Title: Escherichia coli gpmB, Probable phosphoglycerate mutase GpmB

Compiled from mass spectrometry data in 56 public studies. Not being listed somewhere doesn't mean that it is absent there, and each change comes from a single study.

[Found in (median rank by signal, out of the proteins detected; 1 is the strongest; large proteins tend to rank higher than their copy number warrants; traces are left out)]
cultured cells (Escherichia coli with Escherichia virus T7): no. 920 of 2700 (1 study)
cultured cells: no. 860 of 1900 (49 studies, middle half 740 to 1000)
biofilm: no. 1100 of 2100 (2 studies, 1000 to 1200)
cultured cells (Escherichia coli with Escherichia phage hildybeyeler): no. 1400 of 2400 (1 study)

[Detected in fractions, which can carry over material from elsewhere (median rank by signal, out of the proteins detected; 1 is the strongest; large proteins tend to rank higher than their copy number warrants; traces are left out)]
cultured cells, soluble fraction: no. 520 of 2100 (1 study)
cultured cells, membrane vesicles, gradient fraction 8: no. 580 of 2000 (1 study)

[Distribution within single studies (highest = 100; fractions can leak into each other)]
fractions of cultured cells: membrane vesicles, gradient fraction 8 100, membrane vesicles 95, membrane vesicles, gradient fraction 7 76, membrane vesicles, gradient fraction 10 74, down to membrane vesicles, gradient fraction 3 37

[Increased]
OOPS interphase (protein-RNA adducts) from UV-cross-linked Escherichia coli K-12 DH5α cells grown in M9LB medium; early stationary phase vs exponential phase: 1.3-fold (n=3)
Escherichia coli K-12 MG1655 cells grown in Gutnick minimal medium and nitrogen-starved for 24 h; hfq deletion vs wild type: 1.7-fold (n=3)

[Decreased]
Escherichia coli K-12 cells; norvaline added vs no addition, editing-deficient IleRS with clpB deletion: 1.5-fold (n=4)
Escherichia coli W3110 Δrha cells carrying a rhamnose-inducible expression vector, grown in LB; periplasmic hGH production (DsbA signal peptide) vs empty vector: 2.1-fold (n=3)
Escherichia coli W3110 Δrha cells carrying a rhamnose-inducible expression vector, grown in LB; periplasmic hGH production (OmpA signal peptide) vs empty vector: 1.8-fold (n=3)
Escherichia coli K-12 DH5α cells grown in M9LB medium; exponential phase vs lag phase: 1.4-fold (n=3)
OOPS interphase (protein-RNA adducts) from UV-cross-linked Escherichia coli K-12 DH5α cells grown in M9LB medium; exponential phase vs lag phase: 1.4-fold (n=3)
Escherichia coli K-12 MG1655 cells grown in Gutnick minimal medium and nitrogen-starved for 24 h; sdsR deletion vs wild type: 1.5-fold (n=3)